Cytosolic Fe-S cluster assembly factor NBP35 (NBP35), Saccharomyces cerevisiae

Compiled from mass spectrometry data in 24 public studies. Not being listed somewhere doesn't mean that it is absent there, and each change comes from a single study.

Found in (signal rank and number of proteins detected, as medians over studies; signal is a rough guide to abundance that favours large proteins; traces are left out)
  cultured cells: #2300 of 3800 (21 studies, middle half 2000 to 2500)

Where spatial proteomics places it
  cytosol: yeast cells

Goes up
  37 °C for 60 min vs 25 °C, Hsf1-depleted Msn2/4-deleted cells [Saccharomyces cerevisiae cells]: 2.6× (n=3)
  2 h recovery vs YPE growth, wild type [Saccharomyces cerevisiae cells]: 2.2× (n=3)

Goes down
  46 °C for 30 min vs 25 °C [soluble fraction of Saccharomyces cerevisiae cultures]: quantified only in 25 °C (n=3)
  42 °C for 60 min vs 25 °C, wild type [Saccharomyces cerevisiae cells]: 3.8× (n=3)
  oleate vs glucose as carbon source [whole cells of Saccharomyces cerevisiae strain BY4741]: 2.1× (n=4)